**Mus musculus Tbc1d13, TBC1 domain family member 13**

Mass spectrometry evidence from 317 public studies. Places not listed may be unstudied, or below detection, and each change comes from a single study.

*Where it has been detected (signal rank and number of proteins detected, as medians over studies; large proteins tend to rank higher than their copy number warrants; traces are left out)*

  Hoxb8-derived macrophages — #700 of 5100 (2 studies, 61 to 1300)
  BV-2 cells — #1100 of 7100 (2 studies, 270 to 2000)
  spinal cord macrophages — #1400 of 8400 (1 study)
  gastruloids — #1400 of 5000 (1 study)
  pre-B cells — #1100 of 3100 (1 study)
  gonadal white adipocytes — #2000 of 7600 (1 study)
  bone marrow-derived macrophages — #1800 of 6200 (8 studies, middle half 1600 to 2400)
  peritoneal macrophages — #1900 of 6800 (1 study)
  preosteoclasts — #1700 of 5600 (1 study)
  splenic red pulp macrophages — #1900 of 6400 (1 study)
  macrophages — #1800 of 5500 (2 studies, 1100 to 2500)
  intestine — #2100 of 7600 (3 studies, 1900 to 3100)
  CGR8 cells — #1900 of 6000 (1 study)
  embryo head — #2200 of 7400 (1 study)
  anterior presomitic mesoderm — #2200 of 7500 (1 study)
  jejunum — #2200 of 7600 (2 studies, 1000 to 3500)
  somites — #2200 of 7500 (1 study)
  lung fibroblasts — #2200 of 7100 (1 study)
  mast cells — #2200 of 6600 (1 study)
  liver sinusoidal endothelial cells — #2200 of 6500 (1 study)
  posterior presomitic mesoderm — #2400 of 7400 (1 study)
  cortex — #2300 of 6700 (1 study)
  head — #2200 of 5800 (1 study)
  femur — #2300 of 6200 (1 study)
  midbrain — #2100 of 5100 (1 study)
  cultured microglia — #2400 of 7000 (1 study)
  neocortex — #2100 of 5100 (1 study)
  nucleus accumbens — #2200 of 5400 (1 study)
  kidney — #2300 of 5800 (18 studies, middle half 1800 to 2700)
  bEnd.3 cells — #2200 of 5300 (2 studies, 2000 to 2500)
  bone marrow-derived dendritic cells — #1700 of 2900 (2 studies, 1500 to 1800)
  forearm bone — #2500 of 6400 (1 study)
  bone marrow monocytes — #2000 of 4100 (1 study)
  microglia — #2400 of 6100 (8 studies, middle half 1600 to 2700)
  bone marrow — #2700 of 7600 (2 studies, 2100 to 3400)
  blood progenitor cells — #2900 of 8300 (1 study)
  skin fibroblasts — #2300 of 5400 (1 study)
  brown adipose tissue — #2300 of 5300 (6 studies, 1000 to 3400)
  pelvis — #2500 of 6100 (1 study)
  embryonic stem cells — #2300 of 5300 (20 studies, middle half 1700 to 2700)
  gonadal adipose tissue — #2600 of 6400 (1 study)
  embryo — #2400 of 5400 (2 studies, 1900 to 2900)
  epididymal white adipose tissue — #2700 of 6700 (2 studies)
  peritoneal exudate cells — #2300 of 4700 (1 study)
  primary myoblasts — #2600 of 6000 (1 study)
  hippocampus — #2700 of 6600 (14 studies, middle half 2200 to 3500)
  calvaria — #2200 of 4600 (1 study)
  AML cells — #2500 of 5600 (1 study)
  B cells — #2800 of 6800 (2 studies, 2500 to 3000)
  visceral adipose tissue — #3200 of 8700 (1 study)
  mIMCD-3 cells — #2300 of 4700 (1 study)
  thalamus — #3200 of 8800 (1 study)
  alveolar macrophages — #2200 of 4000 (1 study)
  pluripotent stem cells — #2900 of 7000 (1 study)
  bone marrow-derived dendritic cells (Mus musculus with Murine coronavirus) — #1800 of 2600 (1 study)
  cortical neurons — #2600 of 5800 (6 studies, 2300 to 3600)
  bone marrow neutrophils — #2200 of 4000 (3 studies, 2100 to 2500)
  thymus — #3100 of 7800 (3 studies, 1400 to 4400)
  cultured hippocampal neurons — #2300 of 4400 (1 study)
  embryonic cerebral cortex — #2700 of 6200 (2 studies, 2100 to 3400)
  subcutaneous white adipose tissue — #2800 of 6100 (3 studies, 2700 to 3200)
  podocytes — #3000 of 7400 (1 study)
  RAW264.7 cells — #2500 of 4900 (1 study)
  glomeruli — #3500 of 9700 (1 study)
  spleen — #3100 of 7500 (9 studies, middle half 2800 to 3300)
  subcutaneous adipose tissue — #3400 of 8700 (1 study)
  3T3-L1 adipocytes — #2000 of 3000 (1 study)
  lung neutrophils — #2400 of 4200 (1 study)
  primary neurons — #3600 of 9200 (1 study)
  full-grown oocytes — #2400 of 4200 (1 study)
  synovial fluid cells — #2100 of 3100 (1 study)
  astrocytes — #3200 of 6800 (2 studies, 2500 to 3800)
  calvarial osteoblasts — #2700 of 4800 (1 study)
  prefrontal cortex — #3000 of 6200 (3 studies, 2700 to 4300)
  pericytes — #2700 of 5000 (1 study)
  Hoxb8 progenitor cells — #2700 of 4800 (1 study)
  colon epithelial cells — #3300 of 7300 (2 studies, 3300 to 3400)
  hippocampal neurons — #3400 of 7300 (2 studies, 2900 to 3800)
  spermatogonia — #3000 of 5900 (2 studies, 2600 to 3500)
  cytotoxic T cells — #3200 of 6400 (4 studies, 3100 to 3300)
  neuroblastoma tumor — #3600 of 8200 (2 studies, 3200 to 4000)
  peritoneal mast cells — #2700 of 4700 (1 study)
  fetal liver HSPCs — #2400 of 3800 (1 study)
  small intestine — #3100 of 6000 (2 studies, 2800 to 3500)
  retina — #3100 of 5900 (6 studies, 2800 to 3600)
  hypothalamus — #3200 of 6300 (5 studies, 2100 to 3700)
  striatum — #3400 of 7200 (4 studies, 2200 to 3900)
  B16 cells — #3000 of 5600 (1 study)
  cerebral cortex — #3300 of 6800 (7 studies, 1900 to 4900)
  immortalized bone marrow-derived macrophages — #3000 of 5400 (2 studies, 2600 to 3400)
  Hoxb8-derived neutrophils — #2600 of 3900 (1 study)
  cortical neurons (Mus musculus with West Nile virus) — #2900 of 4800 (1 study)
  pancreatic islets — #3800 of 8400 (3 studies, 2800 to 4900)
  kidney tubules — #3200 of 6100 (2 studies, 2800 to 3600)
  large intestine — #3500 of 7300 (1 study)
  LLC cells — #3100 of 5500 (1 study)
  colon — #3900 of 8800 (3 studies, 3800 to 4600)
  lung tumor — #3100 of 5500 (1 study)
  cortical cultures — #2700 of 4200 (1 study)
  liver endothelial cells — #2700 of 4100 (1 study)
  cortical cultures (Mus musculus with Human alphaherpesvirus 1) — #2700 of 4100 (1 study)
  cerebellum — #3400 of 6600 (5 studies, 3400 to 4100)
  bone marrow pro/pre-B cells — #2700 of 4200 (1 study)
  brain endothelial cells — #3400 of 6400 (2 studies, 2900 to 4000)
  testis — #3800 of 7800 (4 studies, 2800 to 4500)
  AML12 cells — #3300 of 5800 (2 studies, 2000 to 4600)
  natural killer cells — #2900 of 4600 (2 studies, 2600 to 3200)
  Th2 cells — #3600 of 7200 (2 studies, 2600 to 4700)
  tenocytes — #3400 of 6200 (1 study)
  preCFU-E bone marrow progenitors — #2900 of 4400 (1 study)
  embryonic fibroblasts — #3600 of 6900 (10 studies, middle half 2800 to 3900)
  IMG microglial cells — #3900 of 7700 (2 studies, 3200 to 4500)
  spleen B cells — #3400 of 5900 (2 studies, 3300 to 3500)
  naive CD4+ T cells — #3000 of 4500 (1 study)
  bone marrow inflammatory monocytes — #3600 of 6700 (1 study)
  immortalized macrophages — #3100 of 4900 (1 study)
  dentate gyrus — #3100 of 4700 (1 study)
  glomerulus — #3900 of 7400 (2 studies, 2600 to 5100)
  sciatic nerve — #3700 of 6700 (4 studies, 1900 to 3800)
  spermatocytes — #3800 of 7000 (1 study)
  brain — #3600 of 6000 (24 studies, middle half 3000 to 3800)
  N9 microglia — #3700 of 6300 (1 study)
  adipose tissue — #3700 of 6500 (1 study)
  activated B cells — #4100 of 7800 (2 studies, 4000 to 4100)
  ileum — #3600 of 6100 (1 study)
  liver — #3700 of 6500 (26 studies, middle half 3400 to 4200)
  B16-F10 cells — #4000 of 7400 (1 study)
  lung — #4100 of 7400 (8 studies, middle half 3100 to 4400)
  hippocampal graft (Homo sapiens with Mus musculus) — #4100 of 7600 (1 study)
  fibroblasts — #3800 of 6400 (2 studies, 3200 to 4400)
  forebrain — #4200 of 7600 (1 study)
  round spermatids — #4000 of 7000 (1 study)
  MII oocytes — #3500 of 5200 (2 studies, 3400 to 3600)
  γδT17 cells — #3800 of 6100 (1 study)
  CD4+ T cells — #4100 of 7100 (5 studies, 3300 to 4600)
  hematopoietic progenitor cells — #3900 of 6600 (1 study)
  MutuDC cells — #3900 of 6400 (1 study)
  late 2-cell embryo — #3500 of 5200 (2 studies, 3400 to 3600)
  dorsal root ganglion — #4300 of 7900 (3 studies, 3400 to 4400)
  stomach — #4300 of 7700 (3 studies, 3700 to 4400)
  mini-oocytes — #3800 of 6000 (1 study)
  MH22a cells — #3900 of 6300 (1 study)
  distal colon — #3800 of 6000 (1 study)
  E0771 cells — #3900 of 6000 (1 study)
  NSC-34 cells — #4000 of 6300 (1 study)
  proximal colon — #3900 of 5900 (1 study)
  ML-1 cells — #4200 of 7000 (1 study)
  ovary — #4200 of 6900 (2 studies, 3600 to 4800)
  cortical astrocytes — #4100 of 6500 (1 study)
  T cells — #4000 of 6100 (3 studies, 2700 to 4000)
  heart — #4000 of 6200 (4 studies, 3300 to 4800)
  lymph node T cells — #4300 of 7000 (1 study)
  pancreas — #4400 of 7400 (2 studies, 3700 to 5100)
  CD8+ T cells — #4400 of 7100 (7 studies, 3600 to 4600)
  skeletal muscle — #4600 of 7500 (2 studies, 4500 to 4700)
  C2C12 cells — #4600 of 7200 (1 study)
  Hepa 1-6 cells — #4900 of 7800 (1 study)
  spinal cord stem cell cultures — #4900 of 7700 (1 study)
  MIN6 cells — #5300 of 8300 (1 study)
  intestinal epithelial cells — #5000 of 7300 (1 study)

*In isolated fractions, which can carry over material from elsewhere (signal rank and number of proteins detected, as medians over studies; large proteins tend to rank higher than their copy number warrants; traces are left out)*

  bone marrow, cytoplasm — #1400 of 7300 (1 study)

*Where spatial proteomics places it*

  cytosol — E14TG2a cells
  cytoplasm — liver

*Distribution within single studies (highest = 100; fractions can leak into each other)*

  kidney 100, brain 55, liver 52
  spleen 100, kidney 84, bone marrow 79, gonadal adipose tissue 62, down to liver 27
  fractions of neural stem cells: cytosol 100, whole 61, nucleus 16

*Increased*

  germ-free vs conventional microbiota, in cecum of adult female C57BL/6J mice: 2.6× (n=7)
  differentiated enterocyte-like state (Wnt inhibition with IWP-2) vs crypt-like state (Wnt stimulation with CHIR99021), in mini-gut organoids grown from mouse Lgr5+ intestinal stem cells in Matrigel: 3.3× (n=3)
  differentiated (Wnt inhibition, IWP-2) vs crypt-like (Wnt stimulation, CHIR99021), in mini-gut organoids grown in Matrigel from mouse Lgr5+ intestinal stem cells: 3.1× (n=3)
  C26 tumour-bearing cachexia vs PBS control, both vehicle-treated, in liver of adult male CD2F1 mice: quantified only in cachexia vehicle (n=4)
  Neisseria OMVs (50 µg/mL, 24 h) vs PBS, in mouse macrophages in culture: 2.2× (n=3)
  Ndufs4 knockout vs non-targeting control, in allograft tumors of mouse melanoma cells grown in C57BL/6 mice: 1.4× (n=4)
  Pkp2 conditional knockout vs control, in right ventricle of mice: 1.7× (n=5)

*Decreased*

  Cmtr1 conditional knockout vs control, in naive CD4 T cells from mouse lymph nodes, FACS sorted and activated for 20 h on plate-bound anti-CD3 and anti-CD28: 1.4× (n=4)
  LPS + IL-4 stimulation vs naive, in primary B cells from mouse lymph nodes, activated in culture: 2.1× (n=3)
  activated vs naive, in primary B cells from mouse lymph nodes: 2.5× (n=3)
  LPS and IL-4 (24 h) vs naive, in CD19+ B cells sorted from lymph nodes of adult C57BL/6 mice: 1.7× (n=3)
  anti-CD40 (40 h) vs naive, in B cells purified from lymph nodes of adult C57BL/6 mice: 1.8× (n=3)
  anti-CD40 + IL-4 (40 h) vs naive, in B cells purified from lymph nodes of adult C57BL/6 mice: 2.2× (n=3)
  anti-IgM (40 h) vs naive, in B cells purified from lymph nodes of adult C57BL/6 mice: 2.3× (n=3)
  anti-IgM + anti-CD40 (40 h) vs naive, in B cells purified from lymph nodes of adult C57BL/6 mice: 2.6× (n=3); this study has 2 more such comparisons
  high-fat diet vs normal chow diet, in interscapular brown adipose tissue of mice: 1.4× (n=4)
  CRM12 C. rodentium-attached cells (6 dpi) vs uninfected, in EpCAM+ colonic epithelial cells sorted from distal colon of C57BL/6 mice: 1.5× (n=3)
  CYLD-deficient vs wild-type, day 3 of reprogramming, in mouse embryonic fibroblasts and early iPSC colonies during reprogramming with Yamanaka factors: 1.8× (n=3)
  CYLD-deficient vs wild-type, day 4 of reprogramming, in mouse embryonic fibroblasts and early iPSC colonies during reprogramming with Yamanaka factors: 2.8× (n=3)
  24 h of epiblast-like cell induction vs untreated, in mouse embryonic stem cells (E14TG2a) differentiated towards epiblast-like cells: 1.5× (n=4)
  48 h of epiblast-like cell induction vs untreated, in mouse embryonic stem cells (E14TG2a) differentiated towards epiblast-like cells: 2.6× (n=4)
  72 h of epiblast-like cell induction vs untreated, in mouse embryonic stem cells (E14TG2a) differentiated towards epiblast-like cells: 3.7× (n=4)
  epiblast-like stem cells (72 h) vs 2iL ground state, in mouse E14Tg2a embryonic stem cells: 2.1× (n=3)
  2iL to serum/LIF for 3 days vs 2iL, in mouse E14Tg2a embryonic stem cells: 2.1× (n=3)
  2iL to serum/LIF for 7 days vs 2iL, in mouse E14Tg2a embryonic stem cells: 1.8× (n=3)
  XO vs XX wild type, in female 1.8 XX mouse embryonic stem cells: 1.5× (n=6)
  epiblast-like cells (48 h differentiation) vs naive embryonic stem cells, both wild type, in epiblast-like cells differentiated for 48 h from mouse J1 embryonic stem cells vs naive mouse J1 embryonic stem cells cultured in 2i/LIF: 2.9× (n=3)
  72 h vs 0 h, in mouse embryonic stem cell-derived gastruloids: 1.7× (n=3)
  96 h vs 0 h, in mouse embryonic stem cell-derived gastruloids: 1.7× (n=3)
  120 h vs 0 h, in mouse embryonic stem cell-derived gastruloids: 1.6× (n=3)
  48 h vs 0 h, in mouse embryonic stem cell-derived gastruloids: 1.6× (n=3)
  4F mini-oocytes (day 21) vs in vivo fully grown oocytes, in oocyte-like cells (mini-oocytes) induced in culture from mouse embryonic stem cells vs fully grown oocytes collected from ovaries of mice: 2.5× (n=3)
  siRNA knockdown vs negative control siRNA, in cultured NG2-positive pericytes from mouse skin: 1.9× (n=3)
  zygotene vs leptotene spermatocytes, in sorted male germ cells from mouse testis: 2.2× (n=3)

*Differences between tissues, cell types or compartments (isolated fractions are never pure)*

  BFP-positive vs reporter-negative cells, in FACS-sorted cells from mouse embryonic stem cell-derived gastruloids: 2× higher (n=3)
  kidney vs brain, in Mus musculus: 1.8× higher (n=2)
  kidney vs liver, ZT10, in Mus musculus nuclear extract: 4.2× higher (n=3)
  nucleus vs whole cell input, in mouse neural stem cells: 3.5× lower (n=4)
  nucleus vs cytosol, in mouse neural stem cells: 5.7× lower (n=4)

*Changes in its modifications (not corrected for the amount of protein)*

  S184 phosphorylation (Q8R3D1): 72 h of epiblast-like cell induction vs untreated, in mouse embryonic stem cells (E14TG2a) differentiated towards epiblast-like cells: 3.6× lower (n=4)
  S184 phosphorylation (UID53533): 1 Gy X-rays vs unirradiated, 5 min after irradiation, in mouse IB10 embryonic stem cells: 1.8× lower (n=6)